## COPS7B, COP9 signalosome subunit 7B in Gallus gallus

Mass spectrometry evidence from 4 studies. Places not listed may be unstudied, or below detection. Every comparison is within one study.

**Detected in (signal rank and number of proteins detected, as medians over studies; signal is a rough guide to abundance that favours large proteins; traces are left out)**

* DT40 cells | no. 2200 of 5100 (2 studies, 1800 to 2600)
* midbrain | no. 2600 of 5800 (1 study)
* brain | no. 3100 of 6300 (1 study)